**Caenorhabditis elegans Protein pelota homolog (pelo-1)**

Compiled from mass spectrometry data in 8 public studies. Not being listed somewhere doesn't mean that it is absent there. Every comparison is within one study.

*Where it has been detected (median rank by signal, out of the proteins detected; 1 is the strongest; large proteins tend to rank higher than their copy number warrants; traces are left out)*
* L4 larva [no. 3300 of 6000 (1 study)]
* whole animal [no. 3100 of 5200 (2 studies, 2900 to 3300)]
* young adult [no. 3300 of 5200 (2 studies, 3000 to 3600)]
* whole organism [no. 3500 of 5300 (1 study)]
* whole body [no. 3800 of 5800 (2 studies, 3300 to 4300)]

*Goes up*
* insoluble protein aggregates from Caenorhabditis elegans | day 6 vs day 0, wild type | 2.8× (n=3)